Title: UDP-galactose translocator (Slc35a2) in Mus musculus

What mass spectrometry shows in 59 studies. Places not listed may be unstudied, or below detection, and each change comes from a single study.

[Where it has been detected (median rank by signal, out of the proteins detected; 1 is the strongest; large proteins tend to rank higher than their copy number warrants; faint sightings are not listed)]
glomeruli	no. 570 of 9700 (1 study)
Paneth cells (Mus musculus with Salmonella enterica)	no. 730 of 4600 (1 study)
Paneth cells	no. 820 of 4600 (1 study)
large intestine	no. 1700 of 7300 (1 study)
colon	no. 2200 of 8800 (3 studies, 2100 to 3300)
intestinal epithelial cells	no. 2000 of 7300 (1 study)
proximal colon	no. 1900 of 5900 (1 study)
colon epithelial cells	no. 1700 of 4700 (3 studies, 1200 to 3600)
distal colon	no. 2200 of 6000 (1 study)
small intestine epithelium	no. 2100 of 4900 (1 study)
calvarial osteoblasts	no. 2300 of 4800 (1 study)
pancreas	no. 2900 of 7400 (2 studies, 2700 to 3100)
IMG microglial cells	no. 3100 of 8300 (1 study)
γδT17 cells	no. 2700 of 6100 (1 study)
pancreatic islets	no. 3300 of 8500 (2 studies, 3200 to 3400)
cortex	no. 3000 of 6700 (1 study)
colon epithelium (Mus musculus with Citrobacter rodentium)	no. 3200 of 6300 (1 study)
late 2-cell embryo	no. 3000 of 5200 (2 studies, 2600 to 3400)
sperm	no. 2800 of 4200 (1 study)
embryonic fibroblasts	no. 4000 of 8500 (4 studies, 3500 to 4700)
ileum	no. 3400 of 6100 (1 study)
brain endothelial cells	no. 3800 of 7200 (1 study)
cecum	no. 2900 of 4200 (1 study)
cultured microglia	no. 3800 of 7000 (1 study)
small intestine	no. 3800 of 6900 (1 study)
hepatoma cells	no. 4300 of 8600 (1 study)
stomach	no. 4000 of 7400 (2 studies, 2700 to 5300)
spinal cord stem cell cultures	no. 4200 of 7700 (1 study)
NIH-3T3 cells	no. 3700 of 5700 (1 study)
spinal cord macrophages	no. 4500 of 8400 (1 study)
bone marrow-derived macrophages	no. 4200 of 6300 (3 studies, 4200 to 4500)
cortical neurons	no. 4400 of 6500 (2 studies, 4000 to 4800)
gonadal white adipocytes	no. 4800 of 7600 (1 study)
Hepa 1-6 cells	no. 4900 of 7800 (1 study)
B16-F10 cells	no. 4800 of 7400 (1 study)
microglia	no. 5200 of 8500 (2 studies, 4100 to 6300)
MIN6 cells	no. 5200 of 8300 (1 study)
lung	no. 5900 of 9700 (1 study)
testis	no. 5600 of 8500 (2 studies, 5500 to 5700)
primary neurons	no. 6200 of 9200 (1 study)

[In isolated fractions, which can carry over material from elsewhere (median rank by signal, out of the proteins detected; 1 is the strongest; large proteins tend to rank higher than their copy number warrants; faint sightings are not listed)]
brain microvessels, microvascular fragments	no. 1400 of 9100 (1 study)

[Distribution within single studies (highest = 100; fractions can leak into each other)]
late 1-cell embryo 100, late 2-cell embryo 97, 4-cell embryo 83, 8-cell embryo 77, down to blastocyst 32
cultured microglia 100, microglia 23, BV-2 cells 10
large intestine 100, stomach 77, brain 18, lung 16

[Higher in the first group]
Compound 27 Elovl1 inhibitor (7 days) vs vehicle, in membrane fraction of bone marrow cells from INR leukemic mice co-cultured with bone marrow endothelial cells: 1.7x (n=3)
Ctu1 knockout vs control, both with 50 nM rapamycin, in mouse EPP2 pancreatic cancer cells with doxycycline-induced Cas9: 1.7x (n=5)
Elp3 knockout vs control, both with 50 nM rapamycin, in mouse EPP2 pancreatic cancer cells with doxycycline-induced Cas9: 1.7x (n=5)
IL-4 vs untreated, in cultured primary mouse mast cells: 3.4x (n=4)
IL-4 and IL-33 vs untreated, in cultured primary mouse mast cells: 3.4x (n=4)
IgE, IL-4 and IL-33 vs untreated, in cultured primary mouse mast cells: 6.3x (n=4)
zygotene vs leptotene spermatocytes, in sorted male germ cells from mouse testis: 4.2x (n=3)

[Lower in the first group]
Myc knockout vs control, in splenic follicular B cells from mice, sorted and activated in culture with anti-IgM and IL-4 for 24 h: 2.6x (n=3)
postnatal day 5 vs day 2, in oocytes isolated from mouse ovaries: 2.3x (n=6)

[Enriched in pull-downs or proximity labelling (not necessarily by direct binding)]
LysoTag (L+) lysosome IP vs control (L-) IP, in lysosome immunoprecipitates from liver of adult mice: 35x (n=3)